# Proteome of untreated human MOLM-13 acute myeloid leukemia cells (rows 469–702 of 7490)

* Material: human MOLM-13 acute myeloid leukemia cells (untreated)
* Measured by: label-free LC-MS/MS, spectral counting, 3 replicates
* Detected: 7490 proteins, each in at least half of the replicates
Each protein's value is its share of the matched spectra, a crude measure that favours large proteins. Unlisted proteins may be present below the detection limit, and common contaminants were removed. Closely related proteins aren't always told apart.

| symbol | name | abundance (%) |
| --- | --- | --- |
| RPL9 | Large ribosomal subunit protein uL6 | 0.045 |
| MIF | Macrophage migration inhibitory factor | 0.045 |
| ADSS2 | Adenylosuccinate synthetase isozyme 2 | 0.045 |
| SET | Protein SET | 0.045 |
| STRAP | Serine-threonine kinase receptor-associated protein | 0.045 |
| SSRP1 | FACT complex subunit SSRP1 | 0.044 |
| YWHAH | 14-3-3 protein eta | 0.044 |
| SCRIB | Protein scribble homolog | 0.044 |
| PEBP1 | Phosphatidylethanolamine-binding protein 1 | 0.044 |
| NAA15 | N-alpha-acetyltransferase 15, NatA auxiliary subunit | 0.044 |
| COLGALT1 | Procollagen galactosyltransferase 1 | 0.044 |
| ERP44 | Endoplasmic reticulum resident protein 44 | 0.044 |
| PRKCSH | Glucosidase 2 subunit beta | 0.044 |
| EIF4B | Eukaryotic translation initiation factor 4B | 0.044 |
| ARFGEF1 | Brefeldin A-inhibited guanine nucleotide-exchange protein 1 | 0.043 |
| FARSB | Phenylalanine--tRNA ligase beta subunit | 0.043 |
| ARHGEF2 | Rho guanine nucleotide exchange factor 2 | 0.043 |
| APRT | Adenine phosphoribosyltransferase | 0.043 |
| SDHA | Succinate dehydrogenase [ubiquinone] flavoprotein subunit, mitochondrial | 0.043 |
| TIMM44 | Mitochondrial import inner membrane translocase subunit TIM44 | 0.043 |
| WARS1 | Tryptophan--tRNA ligase, cytoplasmic | 0.043 |
| ALDH18A1 | Delta-1-pyrroline-5-carboxylate synthase | 0.043 |
| ARHGDIA | Rho GDP-dissociation inhibitor 1 | 0.043 |
| IGF2R | Cation-independent mannose-6-phosphate receptor | 0.043 |
| PDS5A | Sister chromatid cohesion protein PDS5 homolog A | 0.043 |
| THOP1 | Thimet oligopeptidase | 0.043 |
| SMCHD1 | Structural maintenance of chromosomes flexible hinge domain-containing protein 1 | 0.043 |
| DLD | Dihydrolipoyl dehydrogenase, mitochondrial | 0.043 |
| MYO18A | Unconventional myosin-XVIIIa | 0.043 |
| SLC25A5 | ADP/ATP translocase 2 | 0.042 |
| LRRC59 | Leucine-rich repeat-containing protein 59 | 0.042 |
| PRPF19 | Pre-mRNA-processing factor 19 | 0.042 |
| PCBP2 | Poly(rC)-binding protein 2 | 0.042 |
| EIF2S3 | Eukaryotic translation initiation factor 2 subunit 3 | 0.042 |
| STXBP2 | Syntaxin-binding protein 2 | 0.042 |
| POP1 | Ribonucleases P/MRP protein subunit POP1 | 0.042 |
| GSPT1 | Eukaryotic peptide chain release factor GTP-binding subunit ERF3A | 0.042 |
| HNRNPUL2 | Heterogeneous nuclear ribonucleoprotein U-like protein 2 | 0.042 |
| EWSR1 | RNA-binding protein EWS | 0.042 |
| USP7 | Ubiquitin carboxyl-terminal hydrolase 7 | 0.042 |
| CBX3 | Chromobox protein homolog 3 | 0.042 |
| DDX46 | Probable ATP-dependent RNA helicase DDX46 | 0.042 |
| PSMC6 | 26S proteasome regulatory subunit 10B | 0.042 |
| RPS16 | Small ribosomal subunit protein uS9 | 0.042 |
| H2AZ1/H2AZ2 | Histone H2A.Z | 0.042 |
| OLA1 | Obg-like ATPase 1 | 0.042 |
| ACADVL | Very long-chain specific acyl-CoA dehydrogenase, mitochondrial | 0.041 |
| PRDX3 | Thioredoxin-dependent peroxide reductase, mitochondrial | 0.041 |
| SMARCC1 | SWI/SNF complex subunit SMARCC1 | 0.041 |
| PLEK | Pleckstrin | 0.041 |
| EIF4G2 | Eukaryotic translation initiation factor 4 gamma 2 | 0.041 |
| POLR2A | DNA-directed RNA polymerase II subunit RPB1 | 0.041 |
| ELAVL1 | ELAV-like protein 1 | 0.041 |
| PGLS | 6-phosphogluconolactonase | 0.041 |
| NNT | NAD(P) transhydrogenase, mitochondrial | 0.041 |
| MAT2A | S-adenosylmethionine synthase isoform type-2 | 0.041 |
| CKAP5 | Cytoskeleton-associated protein 5 | 0.041 |
| PFKP | ATP-dependent 6-phosphofructokinase, platelet type | 0.041 |
| PREP | Prolyl endopeptidase | 0.041 |
| SLC3A2 | Amino acid transporter heavy chain SLC3A2 | 0.041 |
| RUVBL1 | RuvB-like 1 | 0.04 |
| SLC25A6 | ADP/ATP translocase 3 | 0.04 |
| NUP153 | Nuclear pore complex protein Nup153 | 0.04 |
| HSD17B4 | Peroxisomal multifunctional enzyme type 2 | 0.04 |
| LRRFIP1 | Leucine-rich repeat flightless-interacting protein 1 | 0.04 |
| ME2 | NAD-dependent malic enzyme, mitochondrial | 0.04 |
| PSMC1 | 26S proteasome regulatory subunit 4 | 0.04 |
| AZU1 | Azurocidin | 0.04 |
| DDB1 | DNA damage-binding protein 1 | 0.04 |
| FARSA | Phenylalanine--tRNA ligase alpha subunit | 0.04 |
| UMPS | Uridine 5'-monophosphate synthase | 0.04 |
| RPS17 | Small ribosomal subunit protein eS17 | 0.04 |
| HCLS1 | Hematopoietic lineage cell-specific protein | 0.04 |
| CYC1 | Cytochrome c1, heme protein, mitochondrial | 0.04 |
| ATP5F1C | ATP synthase F(1) complex subunit gamma, mitochondrial | 0.039 |
| PRDX5 | Peroxiredoxin-5, mitochondrial | 0.039 |
| RPS20 | Small ribosomal subunit protein uS10 | 0.039 |
| SNRPD2 | Small nuclear ribonucleoprotein Sm D2 | 0.039 |
| FBL | rRNA 2'-O-methyltransferase fibrillarin | 0.039 |
| PNPT1 | Polyribonucleotide nucleotidyltransferase 1, mitochondrial | 0.039 |
| CBR1 | Carbonyl reductase [NADPH] 1 | 0.039 |
| PYCARD | Apoptosis-associated speck-like protein containing a CARD | 0.039 |
| IRF2BP2 | Interferon regulatory factor 2-binding protein 2 | 0.039 |
| HGH1 | Protein HGH1 homolog | 0.039 |
| BOP1 | Ribosome biogenesis protein BOP1 | 0.039 |
| MAPRE1 | Microtubule-associated protein RP/EB family member 1 | 0.039 |
| DNAJB1 | DnaJ homolog subfamily B member 1 | 0.039 |
| UFL1 | E3 UFM1-protein ligase 1 | 0.039 |
| EIF3L | Eukaryotic translation initiation factor 3 subunit L | 0.039 |
| RPL13 | Large ribosomal subunit protein eL13 | 0.039 |
| PRMT5 | Protein arginine N-methyltransferase 5 | 0.039 |
| CAPN1 | Calpain-1 catalytic subunit | 0.038 |
| ARHGAP45 | Rho GTPase-activating protein 45 | 0.038 |
| GRK2 | Beta-adrenergic receptor kinase 1 | 0.038 |
| CELF2 | CUGBP Elav-like family member 2 | 0.038 |
| GNAI2 | Guanine nucleotide-binding protein G(i) subunit alpha-2 | 0.038 |
| DDX6 | Probable ATP-dependent RNA helicase DDX6 | 0.038 |
| VAMP8 | Vesicle-associated membrane protein 8 | 0.038 |
| NAPA | Alpha-soluble NSF attachment protein | 0.038 |
| PPP2R2A | Serine/threonine-protein phosphatase 2A 55 kDa regulatory subunit B alpha isoform | 0.038 |
| RPA1 | Replication protein A 70 kDa DNA-binding subunit | 0.038 |
| RPL23 | Large ribosomal subunit protein uL14 | 0.038 |
| PRPF6 | Pre-mRNA-processing factor 6 | 0.038 |
| CDC42 | Cell division control protein 42 homolog | 0.038 |
| PSMD3 | 26S proteasome non-ATPase regulatory subunit 3 | 0.038 |
| RBM25 | RNA-binding protein 25 | 0.038 |
| RPS9 | Small ribosomal subunit protein uS4 | 0.038 |
| PSME3 | Proteasome activator complex subunit 3 | 0.038 |
| TXNDC17 | Thioredoxin domain-containing protein 17 | 0.038 |
| RBBP7 | Histone-binding protein RBBP7 | 0.038 |
| ACTL6A | Actin-like protein 6A | 0.038 |
| ESYT2 | Extended synaptotagmin-2 | 0.038 |
| CDC37 | Hsp90 co-chaperone Cdc37 | 0.037 |
| PSMD6 | 26S proteasome non-ATPase regulatory subunit 6 | 0.037 |
| OPA1 | Dynamin-like GTPase OPA1, mitochondrial | 0.037 |
| TOMM40 | Mitochondrial import receptor subunit TOM40 homolog | 0.037 |
| AIFM1 | Apoptosis-inducing factor 1, mitochondrial | 0.037 |
| ACAT2 | Acetyl-CoA acetyltransferase, cytosolic | 0.037 |
| UBQLN1 | Ubiquilin-1 | 0.037 |
| RCC1 | Regulator of chromosome condensation | 0.037 |
| CTSD | Cathepsin D | 0.037 |
| NUP155 | Nuclear pore complex protein Nup155 | 0.037 |
| CLASP2 | CLIP-associating protein 2 | 0.037 |
| NUP98 | Nuclear pore complex protein Nup98-Nup96 | 0.037 |
| ETFB | Electron transfer flavoprotein subunit beta | 0.037 |
| EIF2S2 | Eukaryotic translation initiation factor 2 subunit 2 | 0.037 |
| BCLAF1 | Bcl-2-associated transcription factor 1 | 0.036 |
| ASS1 | Argininosuccinate synthase | 0.036 |
| U2AF1 | Splicing factor U2AF 35 kDa subunit | 0.036 |
| CMPK1 | UMP-CMP kinase | 0.036 |
| ARHGAP1 | Rho GTPase-activating protein 1 | 0.036 |
| PTPRC | Receptor-type tyrosine-protein phosphatase C | 0.036 |
| RBM14 | RNA-binding protein 14 | 0.036 |
| RPL15 | Large ribosomal subunit protein eL15 | 0.036 |
| SLC25A3 | Solute carrier family 25 member 3 | 0.036 |
| PSPC1 | Paraspeckle component 1 | 0.036 |
| CNOT1 | CCR4-NOT transcription complex subunit 1 | 0.036 |
| LYZ | Lysozyme C | 0.036 |
| LMNB2 | Lamin-B2 | 0.036 |
| PFKL | ATP-dependent 6-phosphofructokinase, liver type | 0.036 |
| SNRPA1 | U2 small nuclear ribonucleoprotein A' | 0.036 |
| DDOST | Dolichyl-diphosphooligosaccharide--protein glycosyltransferase 48 kDa subunit | 0.036 |
| SEC31A | Protein transport protein Sec31A | 0.036 |
| PDHB | Pyruvate dehydrogenase E1 component subunit beta, mitochondrial | 0.036 |
| MYO1G | Unconventional myosin-Ig | 0.036 |
| UHRF1 | E3 ubiquitin-protein ligase UHRF1 | 0.036 |
| COMT | Catechol O-methyltransferase | 0.036 |
| DIP2B | Disco-interacting protein 2 homolog B | 0.036 |
| LIG1 | DNA ligase 1 | 0.036 |
| MSH2 | DNA mismatch repair protein Msh2 | 0.036 |
| TUBG1 | Tubulin gamma-1 chain | 0.036 |
| ARPC1B | Actin-related protein 2/3 complex subunit 1B | 0.036 |
| PEPD | Xaa-Pro dipeptidase | 0.036 |
| ALDH16A1 | Aldehyde dehydrogenase family 16 member A1 | 0.036 |
| PAPSS1 | Bifunctional 3'-phosphoadenosine 5'-phosphosulfate synthase 1 | 0.035 |
| ATP5PB | ATP synthase peripheral stalk subunit b, mitochondrial | 0.035 |
| MPO | Myeloperoxidase | 0.035 |
| PSME2 | Proteasome activator complex subunit 2 | 0.035 |
| SUB1 | Activated RNA polymerase II transcriptional coactivator p15 | 0.035 |
| RRP12 | RRP12-like protein | 0.035 |
| KTN1 | Kinectin | 0.035 |
| OXCT1 | Succinyl-CoA:3-ketoacid coenzyme A transferase 1, mitochondrial | 0.035 |
| RBM3 | RNA-binding protein 3 | 0.035 |
| SUPT6H | Transcription elongation factor SPT6 | 0.035 |
| HMGB2 | High mobility group protein B2 | 0.035 |
| AIMP1 | Aminoacyl tRNA synthase complex-interacting multifunctional protein 1 | 0.035 |
| GALK1 | Galactokinase | 0.035 |
| CPNE1 | Copine-1 | 0.035 |
| XPO5 | Exportin-5 | 0.035 |
| RPS21 | Small ribosomal subunit protein eS21 | 0.035 |
| SH3KBP1 | SH3 domain-containing kinase-binding protein 1 | 0.035 |
| ETF1 | Eukaryotic peptide chain release factor subunit 1 | 0.035 |
| PPM1G | Protein phosphatase 1G | 0.035 |
| GET3 | ATPase GET3 | 0.035 |
| VPS35 | Vacuolar protein sorting-associated protein 35 | 0.035 |
| SRSF3 | Serine/arginine-rich splicing factor 3 | 0.034 |
| TOMM70 | Mitochondrial import receptor subunit TOM70 | 0.034 |
| PSMD7 | 26S proteasome non-ATPase regulatory subunit 7 | 0.034 |
| VDAC2 | Non-selective voltage-gated ion channel VDAC2 | 0.034 |
| ATAD3A | ATPase family AAA domain-containing protein 3A | 0.034 |
| DNM1L | Dynamin-1-like protein | 0.034 |
| RRS1 | Ribosome biogenesis regulatory protein homolog | 0.034 |
| RBM12 | RNA-binding protein 12 | 0.034 |
| LTA4H | Leukotriene A-4 hydrolase | 0.034 |
| SMARCC2 | SWI/SNF complex subunit SMARCC2 | 0.034 |
| CNDP2 | Cytosolic non-specific dipeptidase | 0.034 |
| ATAD2 | ATPase family AAA domain-containing protein 2 | 0.034 |
| STOML2 | Stomatin-like protein 2, mitochondrial | 0.034 |
| CYFIP1 | Cytoplasmic FMR1-interacting protein 1 | 0.034 |
| RSL1D1 | Ribosomal L1 domain-containing protein 1 | 0.034 |
| ATP5PO | ATP synthase peripheral stalk subunit OSCP, mitochondrial | 0.034 |
| ANXA5 | Annexin A5 | 0.034 |
| NOL6 | Nucleolar protein 6 | 0.034 |
| VDAC3 | Non-selective voltage-gated ion channel VDAC3 | 0.034 |
| SEPTIN7 | Septin-7 | 0.034 |
| USP15 | Ubiquitin carboxyl-terminal hydrolase 15 | 0.034 |
| G6PD | Glucose-6-phosphate 1-dehydrogenase | 0.034 |
| RAD50 | DNA repair protein RAD50 | 0.034 |
| RPS10 | Small ribosomal subunit protein eS10 | 0.034 |
| IGF2BP2 | Insulin-like growth factor 2 mRNA-binding protein 2 | 0.033 |
| SNX3 | Sorting nexin-3 | 0.033 |
| PSMA7 | Proteasome subunit alpha type-7 | 0.033 |
| NOP2 | 28S rRNA (cytosine(4447)-C(5))-methyltransferase | 0.033 |
| GPX1 | Glutathione peroxidase 1 | 0.033 |
| ACSL4 | Long-chain-fatty-acid--CoA ligase 4 | 0.033 |
| DNAJA2 | DnaJ homolog subfamily A member 2 | 0.033 |
| PRRC2C | Protein PRRC2C | 0.033 |
| PPA2 | Inorganic pyrophosphatase 2, mitochondrial | 0.033 |
| CLNS1A | Methylosome subunit pICln | 0.033 |
| EIF3G | Eukaryotic translation initiation factor 3 subunit G | 0.033 |
| STAG2 | Cohesin subunit SA-2 | 0.033 |
| NCAPH | Condensin complex subunit 2 | 0.033 |
| RPL13A | Large ribosomal subunit protein uL13 | 0.033 |
| CSK | Tyrosine-protein kinase CSK | 0.033 |
| TARDBP | TAR DNA-binding protein 43 | 0.033 |
| DIS3 | Exosome complex exonuclease RRP44 | 0.033 |
| PDCD4 | Programmed cell death protein 4 | 0.033 |
| EIF2A | Eukaryotic translation initiation factor 2A | 0.033 |
| SEC24C | Protein transport protein Sec24C | 0.033 |
| NUP205 | Nuclear pore complex protein Nup205 | 0.033 |
| PSMC5 | 26S proteasome regulatory subunit 8 | 0.033 |
| GSR | Glutathione reductase, mitochondrial | 0.033 |
| UBE2I | SUMO-conjugating enzyme UBC9 | 0.033 |
| BAG6 | Large proline-rich protein BAG6 | 0.033 |
| AKR7A2 | Aflatoxin B1 aldehyde reductase member 2 | 0.032 |
| GIT2 | ARF GTPase-activating protein GIT2 | 0.032 |
| HSPA4L | Heat shock 70 kDa protein 4L | 0.032 |
| HEATR1 | HEAT repeat-containing protein 1 | 0.032 |
| ADAR | Double-stranded RNA-specific adenosine deaminase | 0.032 |
| ACACA | Acetyl-CoA carboxylase 1 | 0.032 |
| PSMB2 | Proteasome subunit beta type-2 | 0.032 |
| DECR1 | 2,4-dienoyl-CoA reductase [(3E)-enoyl-CoA-producing], mitochondrial | 0.032 |
| UBA6 | Ubiquitin-like modifier-activating enzyme 6 | 0.032 |
| TYMP | Thymidine phosphorylase | 0.032 |